## dapE (Succinyl-diaminopimelate desuccinylase), Escherichia coli [P0AED7]

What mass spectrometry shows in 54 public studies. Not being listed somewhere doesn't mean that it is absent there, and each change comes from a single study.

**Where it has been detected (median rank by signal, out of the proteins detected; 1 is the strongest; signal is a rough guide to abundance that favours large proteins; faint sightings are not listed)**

- cultured cells (Escherichia coli with Eggerthella lenta); #610 of 1300 (1 study)
- cultured cells (Escherichia coli with Escherichia virus T7); #940 of 2700 (1 study)
- cultured cells; #920 of 1900 (48 studies, middle half 670 to 1100)
- cultured cells (Escherichia coli with Piromyces finnis); #920 of 1600 (1 study)
- cultured cells (Escherichia coli with Escherichia phage hildybeyeler); #1500 of 2400 (1 study)
- biofilm; #1600 of 2400 (1 study)

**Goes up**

- dnaKJ deletion vs wild type [Escherichia coli MG1655 cells grown in LB]: 1.6x (n=2)
- periplasmic hGH production (DsbA signal peptide) vs empty vector [Escherichia coli W3110 Δrha cells carrying a rhamnose-inducible expression vector, grown in LB]: quantified only in DsbA-hGH (n=3)
- periplasmic hGH production (Hbp signal peptide) vs empty vector [Escherichia coli W3110 Δrha cells carrying a rhamnose-inducible expression vector, grown in LB]: quantified only in Hbp-hGH (n=3)
- periplasmic hGH production (PhoA signal peptide) vs empty vector [Escherichia coli W3110 Δrha cells carrying a rhamnose-inducible expression vector, grown in LB]: quantified only in PhoA-hGH (n=3)
- 5x rnpA49 amplification vs rnpA49 parent, both at 40 C [Escherichia coli K-12 MG1655 cultures]: 1.3x (n=2)
- mnmA deletion vs wild type [Escherichia coli BW25113 cells grown anaerobically in LB with nitrate]: 1.5x (n=3)

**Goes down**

- editing-deficient IleRS vs wild-type IleRS, both with clpB deletion and norvaline added [Escherichia coli K-12 cells]: 1.6x (n=4)
- exponential phase vs lag phase [Escherichia coli K-12 DH5α cells grown in M9LB medium]: 1.3x (n=3)
- argR deletion vs wild type, both in glucose plus casamino acids [Escherichia coli BW25113 cells grown in M9 minimal medium]: 1.6x (n=3)
- glucose plus casamino acids vs glucose only, argR deletion [Escherichia coli BW25113 cells grown in M9 minimal medium]: 1.5x (n=3)
- 0.5 mM IPTG vs no IPTG, phaB plasmid [engineered E. coli strain MX203 cultures]: 2.1x (n=3)

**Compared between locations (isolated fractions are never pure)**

- outer membrane vesicles vs parent whole bacteria [Escherichia coli cultured cells]: 10x lower (n=3)